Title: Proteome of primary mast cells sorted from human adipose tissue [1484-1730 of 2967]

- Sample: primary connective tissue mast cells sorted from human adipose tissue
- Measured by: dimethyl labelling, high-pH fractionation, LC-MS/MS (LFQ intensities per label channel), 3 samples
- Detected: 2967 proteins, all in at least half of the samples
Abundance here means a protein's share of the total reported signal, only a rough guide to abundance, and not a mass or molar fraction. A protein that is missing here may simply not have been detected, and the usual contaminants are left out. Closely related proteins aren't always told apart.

- SNX3 (Sorting nexin-3) [38 ppm]
- ATAD3A/ATAD3B (ATPase family AAA domain-containing protein 3A) [38 ppm]
- DCAKD (Dephospho-CoA kinase domain-containing protein) [38 ppm]
- PDXK (Pyridoxal kinase) [38 ppm]
- RRAGA/RRAGB (Ras-related GTP-binding protein A) [38 ppm]
- SNX6 (Sorting nexin-6) [38 ppm]
- DGKZ (Diacylglycerol kinase zeta) [38 ppm]
- NDUFA5 (NADH dehydrogenase [ubiquinone] 1 alpha subcomplex subunit 5) [38 ppm]
- SNRPA (U1 small nuclear ribonucleoprotein A) [38 ppm]
- GLS (Glutaminase kidney isoform, mitochondrial) [37 ppm]
- UNC45A (Protein unc-45 homolog A) [37 ppm]
- EXOC1 (Exocyst complex component 1) [37 ppm]
- FAM98B (Protein FAM98B) [37 ppm]
- LGALS8 (Galectin-8) [37 ppm]
- TMX3 (Protein disulfide-isomerase TMX3) [37 ppm]
- CYB5A (Cytochrome b5) [37 ppm]
- PRPS2 (Ribose-phosphate pyrophosphokinase 2) [37 ppm]
- THYN1 (Thymocyte nuclear protein 1) [37 ppm]
- EIF3K (Eukaryotic translation initiation factor 3 subunit K) [37 ppm]
- COPS3 (COP9 signalosome complex subunit 3) [37 ppm]
- AIMP1 (Aminoacyl tRNA synthase complex-interacting multifunctional protein 1) [37 ppm]
- CTSS (Cathepsin S) [37 ppm]
- SUMO1/SUMO1P1 (Small ubiquitin-related modifier 1) [37 ppm]
- FEN1 (Flap endonuclease 1) [37 ppm]
- NAP1L4 (Nucleosome assembly protein 1-like 4) [37 ppm]
- MTA2 (Metastasis-associated protein MTA2) [37 ppm]
- HM13 (Signal peptide peptidase) [37 ppm]
- TXNRD2 (Thioredoxin reductase 2, mitochondrial) [37 ppm]
- CNBP (CCHC-type zinc finger nucleic acid binding protein) [37 ppm]
- DDX19A/DDX19B (ATP-dependent RNA helicase DDX19A) [37 ppm]
- NEDD8 (Ubiquitin-like protein NEDD8) [37 ppm]
- COBLL1 (Cordon-bleu protein-like 1) [37 ppm]
- GLRX3 (Glutaredoxin-3) [36 ppm]
- CREB1/CREM (Cyclic AMP-responsive element-binding protein 1) [36 ppm]
- LAMTOR5 (Ragulator complex protein LAMTOR5) [36 ppm]
- CHMP6 (Charged multivesicular body protein 6) [36 ppm]
- TIMM10 (Mitochondrial import inner membrane translocase subunit Tim10) [36 ppm]
- YKT6 (Synaptobrevin homolog YKT6) [36 ppm]
- EML3 (Echinoderm microtubule-associated protein-like 3) [36 ppm]
- AGTRAP (Type-1 angiotensin II receptor-associated protein) [36 ppm]
- NDC80 (Kinetochore protein NDC80 homolog) [36 ppm]
- RPL17 (Large ribosomal subunit protein uL22) [36 ppm]
- SPTLC1 (Serine palmitoyltransferase 1) [36 ppm]
- BPNT1 (3'(2'),5'-bisphosphate nucleotidase 1) [36 ppm]
- NAA15 (N-alpha-acetyltransferase 15, NatA auxiliary subunit) [36 ppm]
- HMGCL (Hydroxymethylglutaryl-CoA lyase, mitochondrial) [36 ppm]
- NAMPT (Nicotinamide phosphoribosyltransferase) [36 ppm]
- PCBD2 (Pterin-4-alpha-carbinolamine dehydratase 2) [36 ppm]
- NSUN2 (RNA cytosine C(5)-methyltransferase NSUN2) [36 ppm]
- ATRIP (ATR-interacting protein) [35 ppm]
- AAMDC (Mth938 domain-containing protein) [35 ppm]
- UBE2D3/UBE2D2 (Ubiquitin-conjugating enzyme E2 D3) [35 ppm]
- EXOC6B (Exocyst complex component 6B) [35 ppm]
- NDUFV2 (NADH dehydrogenase [ubiquinone] flavoprotein 2, mitochondrial) [35 ppm]
- COX7A1 (Cytochrome c oxidase subunit 7A1, mitochondrial) [35 ppm]
- TRAP1 (Heat shock protein 75 kDa, mitochondrial) [35 ppm]
- TMED2 (Transmembrane emp24 domain-containing protein 2) [35 ppm]
- PAFAH1B2 (Platelet-activating factor acetylhydrolase IB subunit alpha2) [35 ppm]
- SDF2L1 (Stromal cell-derived factor 2-like protein 1) [35 ppm]
- ATP6V0D1 (V-type proton ATPase subunit d 1) [35 ppm]
- ABRAXAS2 (BRISC complex subunit Abraxas 2) [35 ppm]
- ECI2 (Enoyl-CoA delta isomerase 2) [35 ppm]
- EIF3J (Eukaryotic translation initiation factor 3 subunit J) [34 ppm]
- GART (Trifunctional purine biosynthetic protein adenosine-3) [34 ppm]
- CARS1 (Cysteine--tRNA ligase, cytoplasmic) [34 ppm]
- PPP6C (Serine/threonine-protein phosphatase 6 catalytic subunit) [34 ppm]
- HYI (Putative hydroxypyruvate isomerase) [34 ppm]
- SLC35A4 (SLC35A4 upstream open reading frame protein) [34 ppm]
- SPECC1 (Cytospin-B) [34 ppm]
- QARS1 (Glutamine--tRNA ligase) [34 ppm]
- DENND10/DENND10P1 (DENN domain-containing protein 10) [34 ppm]
- PFDN1 (Prefoldin subunit 1) [34 ppm]
- CAMK2G (Calcium/calmodulin-dependent protein kinase type II subunit gamma) [34 ppm]
- SMS (Spermine synthase) [34 ppm]
- AGK (Acylglycerol kinase, mitochondrial) [34 ppm]
- NDUFB10 (NADH dehydrogenase [ubiquinone] 1 beta subcomplex subunit 10) [34 ppm]
- EPB41 (Protein 4.1) [34 ppm]
- MMUT (Methylmalonyl-CoA mutase, mitochondrial) [34 ppm]
- NDST2 (Bifunctional heparan sulfate N-deacetylase/N-sulfotransferase 2) [34 ppm]
- KANK2 (KN motif and ankyrin repeat domain-containing protein 2) [34 ppm]
- ARHGEF1 (Rho guanine nucleotide exchange factor 1) [34 ppm]
- GFUS (GDP-L-fucose synthase) [34 ppm]
- PEF1 (Peflin) [34 ppm]
- PCCB (Propionyl-CoA carboxylase beta chain, mitochondrial) [33 ppm]
- PNPO (Pyridoxine-5'-phosphate oxidase) [33 ppm]
- HDGFL3 (Hepatoma-derived growth factor-related protein 3) [33 ppm]
- PIK3R1 (Phosphatidylinositol 3-kinase regulatory subunit alpha) [33 ppm]
- SIN3A (Paired amphipathic helix protein Sin3a) [33 ppm]
- SRSF9 (Serine/arginine-rich splicing factor 9) [33 ppm]
- PNN (Pinin) [33 ppm]
- NMT1 (Glycylpeptide N-tetradecanoyltransferase 1) [33 ppm]
- PMM2 (Phosphomannomutase 2) [33 ppm]
- USP47 (Ubiquitin carboxyl-terminal hydrolase 47) [33 ppm]
- LSM6 (U6 snRNA-associated Sm-like protein LSm6) [33 ppm]
- SULT1A1/SULT1A2 (Sulfotransferase 1A1) [33 ppm]
- TRAPPC3 (Trafficking protein particle complex subunit 3) [32 ppm]
- PCBD1 (Pterin-4-alpha-carbinolamine dehydratase) [32 ppm]
- LSM7 (U6 snRNA-associated Sm-like protein LSm7) [32 ppm]
- ARHGAP15 (Rho GTPase-activating protein 15) [32 ppm]
- PSMD7 (26S proteasome non-ATPase regulatory subunit 7) [32 ppm]
- PREP (Prolyl endopeptidase) [32 ppm]
- HIBADH (3-hydroxyisobutyrate dehydrogenase, mitochondrial) [32 ppm]
- CZIB (CXXC motif containing zinc binding protein) [32 ppm]
- RABEP1 (Rab GTPase-binding effector protein 1) [32 ppm]
- XPNPEP1 (Xaa-Pro aminopeptidase 1) [32 ppm]
- TBC1D24 (TBC1 domain family member 24) [32 ppm]
- SEPTIN6 (Septin-6) [32 ppm]
- UBQLN1 (Ubiquilin-1) [32 ppm]
- MAGT1 (Dolichyl-diphosphooligosaccharide--protein glycosyltransferase subunit MAGT1) [32 ppm]
- DDX46 (Probable ATP-dependent RNA helicase DDX46) [32 ppm]
- CISD2 (CDGSH iron-sulfur domain-containing protein 2) [32 ppm]
- SMARCE1 (SWI/SNF-related matrix-associated actin-dependent regulator of chromatin subfamily E member 1) [32 ppm]
- SLC27A3 (Long-chain fatty acid transport protein 3) [32 ppm]
- NANS (N-acetylneuraminate-9-phosphate synthase) [32 ppm]
- PLXNC1 (Plexin-C1) [32 ppm]
- CRKL (Crk-like protein) [32 ppm]
- FKBP3 (Peptidyl-prolyl cis-trans isomerase FKBP3) [32 ppm]
- HERC4 (Probable E3 ubiquitin-protein ligase HERC4) [31 ppm]
- HARS1 (Histidine--tRNA ligase, cytoplasmic) [31 ppm]
- PNPT1 (Polyribonucleotide nucleotidyltransferase 1, mitochondrial) [31 ppm]
- RPS6KA1 (Ribosomal protein S6 kinase alpha-1) [31 ppm]
- MPV17 (Mitochondrial inner membrane protein Mpv17) [31 ppm, seen in 2 of 3]
- GRK2 (Beta-adrenergic receptor kinase 1) [31 ppm]
- TP53BP1 (TP53-binding protein 1) [31 ppm]
- ELOB (Elongin-B) [31 ppm]
- TP53I11 (Tumor protein p53-inducible protein 11) [31 ppm]
- CES1 (Liver carboxylesterase 1) [31 ppm]
- PDS5A (Sister chromatid cohesion protein PDS5 homolog A) [31 ppm]
- PPIH (Peptidyl-prolyl cis-trans isomerase H) [31 ppm]
- STAT1 (Signal transducer and activator of transcription 1-alpha/beta) [31 ppm]
- GALT (Galactose-1-phosphate uridylyltransferase) [31 ppm]
- MPP1 (55 kDa erythrocyte membrane protein) [31 ppm]
- ABCC1 (Multidrug resistance-associated protein 1) [31 ppm]
- JUP (Junction plakoglobin) [31 ppm]
- OSTF1 (Osteoclast-stimulating factor 1) [31 ppm]
- MYDGF (Myeloid-derived growth factor) [30 ppm]
- U2AF1 (Splicing factor U2AF 35 kDa subunit) [30 ppm]
- POLR2A (DNA-directed RNA polymerase II subunit RPB1) [30 ppm]
- NBAS (NBAS subunit of NRZ tethering complex) [30 ppm]
- MAPKAPK3 (MAP kinase-activated protein kinase 3) [30 ppm]
- EPS15 (Epidermal growth factor receptor substrate 15) [30 ppm]
- ATP1B1 (Sodium/potassium-transporting ATPase subunit beta-1) [30 ppm]
- AP3M1 (AP-3 complex subunit mu-1) [30 ppm]
- MARS1 (Methionine--tRNA ligase, cytoplasmic) [30 ppm]
- CIB1 (Calcium and integrin-binding protein 1) [30 ppm]
- ATP6V1D (V-type proton ATPase subunit D) [30 ppm]
- TMEM245 (Transmembrane protein 245) [30 ppm]
- PITRM1 (Presequence protease, mitochondrial) [30 ppm]
- METAP2 (Methionine aminopeptidase 2) [30 ppm]
- PCNA (Proliferating cell nuclear antigen) [30 ppm]
- HAGH (Hydroxyacylglutathione hydrolase, mitochondrial) [30 ppm]
- TBC1D15 (TBC1 domain family member 15) [30 ppm]
- RASSF2 (Ras association domain-containing protein 2) [30 ppm]
- WASHC4 (WASH complex subunit 4) [30 ppm]
- SKIC8 (Superkiller complex protein 8) [30 ppm]
- CTNNBL1 (Beta-catenin-like protein 1) [29 ppm]
- STK26 (Serine/threonine-protein kinase 26) [29 ppm]
- ARSB (Arylsulfatase B) [29 ppm]
- KYAT3 (Kynurenine--oxoglutarate transaminase 3) [29 ppm]
- RAB8B (Ras-related protein Rab-8B) [29 ppm]
- SEC61B (Protein transport protein Sec61 subunit beta) [29 ppm]
- PITHD1 (PITH domain-containing protein 1) [29 ppm]
- CCS (Copper chaperone for superoxide dismutase) [29 ppm]
- IAH1 (Isoamyl acetate-hydrolyzing esterase 1 homolog) [29 ppm]
- DOCK5 (Dedicator of cytokinesis protein 5) [29 ppm]
- SF1 (Splicing factor 1) [29 ppm]
- NACA (Nascent polypeptide-associated complex subunit alpha) [29 ppm]
- ADAR (Double-stranded RNA-specific adenosine deaminase) [29 ppm]
- CPSF3 (Cleavage and polyadenylation specificity factor subunit 3) [29 ppm]
- DDX18 (ATP-dependent RNA helicase DDX18) [29 ppm]
- NDUFB3 (NADH dehydrogenase [ubiquinone] 1 beta subcomplex subunit 3) [29 ppm]
- VPS35L (VPS35 endosomal protein-sorting factor-like) [29 ppm]
- ACAT2 (Acetyl-CoA acetyltransferase, cytosolic) [29 ppm]
- PNP (Purine nucleoside phosphorylase) [29 ppm]
- SF3A3 (Splicing factor 3A subunit 3) [29 ppm]
- ENOPH1 (Enolase-phosphatase E1) [29 ppm]
- SNX12 (Sorting nexin-12) [29 ppm]
- RUSF1 (RUS family member 1) [28 ppm]
- NHLRC3 (NHL repeat-containing protein 3) [28 ppm]
- DEF6 (Differentially expressed in FDCP 6 homolog) [28 ppm]
- ARHGEF2 (Rho guanine nucleotide exchange factor 2) [28 ppm]
- ACSL1 (Long-chain-fatty-acid--CoA ligase 1) [28 ppm]
- POR (NADPH--cytochrome P450 reductase) [28 ppm]
- FYCO1 (FYVE and coiled-coil domain-containing protein 1) [28 ppm]
- EIF3G (Eukaryotic translation initiation factor 3 subunit G) [28 ppm]
- PRXL2A (Peroxiredoxin-like 2A) [28 ppm]
- SCCPDH (Saccharopine dehydrogenase-like oxidoreductase) [28 ppm]
- NLRX1 (NLR family member X1) [28 ppm]
- CUTA (Protein CutA) [28 ppm]
- OPTN (Optineurin) [28 ppm]
- CBX5 (Chromobox protein homolog 5) [28 ppm]
- CD46 (Membrane cofactor protein) [28 ppm]
- VTI1B (Vesicle transport through interaction with t-SNAREs homolog 1B) [28 ppm]
- PAK1 (Serine/threonine-protein kinase PAK 1) [28 ppm]
- EIF4G1 (Eukaryotic translation initiation factor 4 gamma 1) [28 ppm]
- BROX (BRO1 domain-containing protein BROX) [28 ppm]
- SCIN (Scinderin) [28 ppm, seen in 2 of 3]
- NMT2 (Glycylpeptide N-tetradecanoyltransferase 2) [27 ppm]
- CLINT1 (Clathrin interactor 1) [27 ppm]
- USP24 (Ubiquitin carboxyl-terminal hydrolase 24) [27 ppm]
- HACD3 (Very-long-chain (3R)-3-hydroxyacyl-CoA dehydratase 3) [27 ppm]
- SQSTM1 (Sequestosome-1) [27 ppm]
- SPCS1 (Signal peptidase complex subunit 1) [27 ppm]
- DOCK8 (Dedicator of cytokinesis protein 8) [27 ppm]
- UGDH (UDP-glucose 6-dehydrogenase) [27 ppm]
- RPS24 (Small ribosomal subunit protein eS24) [27 ppm]
- EHD2 (EH domain-containing protein 2) [27 ppm]
- PLD3 (5'-3' exonuclease PLD3) [27 ppm, seen in 2 of 3]
- SEC62 (Translocation protein SEC62) [27 ppm]
- BTF3L4 (Transcription factor BTF3 homolog 4) [27 ppm]
- ARMC1 (Armadillo repeat-containing protein 1) [27 ppm]
- NUP210 (Nuclear pore membrane glycoprotein 210) [27 ppm]
- PREB (Guanine nucleotide-exchange factor SEC12) [27 ppm]
- NIBAN1 (Protein Niban 1) [27 ppm]
- TIMM13 (Mitochondrial import inner membrane translocase subunit Tim13) [26 ppm]
- HNRNPH2 (Heterogeneous nuclear ribonucleoprotein H2) [26 ppm]
- VTA1 (Vacuolar protein sorting-associated protein VTA1 homolog) [26 ppm]
- VPS26C (Vacuolar protein sorting-associated protein 26C) [26 ppm]
- TNPO3 (Transportin-3) [26 ppm]
- FKBP15 (FK506-binding protein 15) [26 ppm]
- PTBP3 (Polypyrimidine tract-binding protein 3) [26 ppm]
- RAC1/RAC3 (Ras-related C3 botulinum toxin substrate 1) [26 ppm]
- ARPC1A (Actin-related protein 2/3 complex subunit 1A) [26 ppm]
- TSC22D4 (TSC22 domain family protein 4) [26 ppm, seen in 2 of 3]
- DDX23 (Probable ATP-dependent RNA helicase DDX23) [26 ppm]
- SORD (Sorbitol dehydrogenase) [26 ppm]
- IL18 (Interleukin-18) [26 ppm]
- RTCA (RNA 3'-terminal phosphate cyclase) [26 ppm]
- SEC23IP (SEC23-interacting protein) [26 ppm]
- SLPI (Antileukoproteinase) [26 ppm]
- EML4 (Echinoderm microtubule-associated protein-like 4) [26 ppm]
- RPS27L (Ribosomal protein eS27-like) [26 ppm]
- DCTN3 (Dynactin subunit 3) [26 ppm]
- PPCS (Phosphopantothenate--cysteine ligase) [26 ppm]
- UMPS (Uridine 5'-monophosphate synthase) [25 ppm]
- USP15 (Ubiquitin carboxyl-terminal hydrolase 15) [25 ppm]
- CHERP (Calcium homeostasis endoplasmic reticulum protein) [25 ppm]
- SF3A2 (Splicing factor 3A subunit 2) [25 ppm]
- CUL4B (Cullin-4B) [25 ppm]
- TMEM192 (Transmembrane protein 192) [25 ppm]
- MBD2 (Methyl-CpG-binding domain protein 2) [25 ppm]
- STRN (Striatin) [25 ppm]
- GALK2 (N-acetylgalactosamine kinase) [25 ppm]
- ACOT7 (Cytosolic acyl coenzyme A thioester hydrolase) [25 ppm]
- BAZ1B (Tyrosine-protein kinase BAZ1B) [25 ppm]
- NDUFA9 (NADH dehydrogenase [ubiquinone] 1 alpha subcomplex subunit 9, mitochondrial) [25 ppm]
- SMARCA5 (SWI/SNF-related matrix-associated actin-dependent regulator of chromatin subfamily A member 5) [25 ppm]